Title: gnb1, Guanine nucleotide binding protein (G protein), beta polypeptide 2 in Xenopus tropicalis

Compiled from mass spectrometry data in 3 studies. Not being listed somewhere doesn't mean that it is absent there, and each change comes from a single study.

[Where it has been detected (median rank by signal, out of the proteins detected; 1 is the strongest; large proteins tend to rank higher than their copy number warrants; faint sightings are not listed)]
- back skin: rank 510 of 2100 (1 study)
- toe tip: rank 600 of 2300 (1 study)
- embryo: rank 700 of 1900 (1 study)
- toe tip with claw: rank 780 of 2100 (1 study)

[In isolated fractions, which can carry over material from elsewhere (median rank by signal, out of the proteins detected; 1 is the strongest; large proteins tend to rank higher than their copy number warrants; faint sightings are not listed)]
- skin, stratum corneum: rank 340 of 1200 (1 study)